Title: PCYOX1L, Prenylcysteine oxidase 1-like, Bos taurus

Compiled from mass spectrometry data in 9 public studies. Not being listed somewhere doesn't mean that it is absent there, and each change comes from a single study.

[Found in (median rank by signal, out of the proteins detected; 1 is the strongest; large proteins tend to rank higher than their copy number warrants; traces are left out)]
- blood serum — rank 220 of 400 (1 study)
- embryo — rank 580 of 1700 (1 study)
- 8-12 cell embryo — rank 570 of 1600 (1 study)
- testis — rank 1000 of 4400 (1 study)
- 4-6 cell embryo — rank 720 of 1600 (1 study)
- anterior pituitary — rank 1200 of 3800 (1 study)
- blastocyst — rank 1100 of 2000 (1 study)
- granulosa cells — rank 2500 of 4100 (1 study)
- arcuate nucleus — rank 2900 of 4300 (1 study)

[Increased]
- conventional differentiation medium vs undifferentiated myoblasts in myoblast medium — primary bovine myoblast lines derived from skeletal muscle and expanded in culture — 2x (n=2)

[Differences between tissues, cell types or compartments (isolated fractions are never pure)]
- outer cortex region 1 vs outer cortex region 2 — insoluble fraction of lens cortex fiber cells from bovine lenses — 2.8x higher (n=4)